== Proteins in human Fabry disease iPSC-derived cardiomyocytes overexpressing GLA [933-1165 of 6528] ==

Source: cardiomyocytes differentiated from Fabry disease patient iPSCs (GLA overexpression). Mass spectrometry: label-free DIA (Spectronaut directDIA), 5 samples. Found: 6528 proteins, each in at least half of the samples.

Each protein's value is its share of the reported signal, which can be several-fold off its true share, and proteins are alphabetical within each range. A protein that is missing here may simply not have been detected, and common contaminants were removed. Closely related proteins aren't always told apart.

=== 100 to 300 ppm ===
A0A1W2PNV4 (Actin-related protein 2/3 complex subunit 1A)
ABAT
ABLIM1
ACAT2
ACBD3
ACIN1
ACTG1
ADD3
AFG3L2
AGRN
AIMP2
AKR1A1
ALDH6A1
ALDH7A1
ALDH9A1
ANK2
ANP32B
ANP32E
ANXA4
AP2B1
AP3M2
ARMT1
ARPC1B
ATP5F1D
ATP6V1A
BAG2
BORCS7
CAD
CBX1
CD59
CD63
CD81
CFL2
CLIC4
CLTB
CNPY2
COPG1
COPZ1
CORO1B
COX6B1
COX7C
CPSF6
CRMP1
CRYZ
CSNK2A1
CTHRC1
CTSL
CYRIB
DCAKD
DDAH2
DDX39A
DLAT
DNAJA1
DPP4
DYNC1LI1
DYNC1LI2
DYNLRB1
EEF1E1
EHD4
EIF3G
EIF3I
EIF3M
EIF4A2
EIF6
ELOB
EML4
EMP3
ERAP1
ERP44
ESYT1
FARSB
FBL
FBLN2
FKBP4
FKBP9
FLOT1
FMOD
GADD45GIP1
GALE
GALNT2
GCN1
GGH
GIT2
GLB1
GLOD4
GNAS
GPC6
GPX1
GRHPR
GSS
GTF2I
GYG1
GYS1
H2AZ1/H2AZ2
HACD3
HIBADH
HMGA2
HNRNPUL1
HP1BP3
HSPB8
IAH1
IER3IP1
IGDCC4
IGF2BP2
IGFBP7
ILK
IMPA1
KTN1
LAMA5
LAMB2
LONP1
LRP1
LRPAP1
LSM14B
LTBP1
LZTFL1
MAP1A
MAPRE2
MARCKS
MB
MCTS1
ME1
MESD
MOGS
MPZL1
MRPL23
MT-ATP8
MTCH2
MTDH
MTHFD1
MYG1
NACA
NASP
NDUFA2
NDUFA8
NDUFB1
NDUFS7
NIPSNAP1
NIPSNAP3A
NPC2
NPLOC4
NSDHL
NT5C2
OLA1
P3H3
PAFAH1B1
PAFAH1B3
PBXIP1
PDCD5
PDK1
PFDN2
PFDN4
PFDN6
PFKL
PIAS4
PIN1
PM20D2
PON2
PPP1R7
PPP2R2A
PRAF2
PSMA2
PSMA6
PSMB3
PSMB4
PSMB6
PSMB7
PSMD3
PSME1
PSME2
PSPC1
PTK7
PYGM
QKI
RAC1
RALY
RBM8A
RCC1
RPL21
RPL23
RPL28
RPL32
RPL35
RPS15
S100A13
SAP18
SCARB2
SCCPDH
SEC24D
SEC61B
SERPINE2
SFXN3
SLC25A1
SNAP23
SNRNP200
SNRPGP15/SNRPG
SNX1
SPCS3
SRI
SRP9
SRPRB
SRRT
SSRP1
STAT1
SUMO3
SYPL1
TAB1
TARDBP
TBCA
TIMM44
TINAGL1
TJP1
TMEM43
TMOD3
TNKS1BP1
TOMM40
TOMM70
TP53I3
TPT1
TWF2
TYMP
UBA6
UBE2K
UBE2M
UBQLN1
UBXN1
UPF1
UROD
VPS25
VPS26A
VPS4B
XPNPEP1
YBX1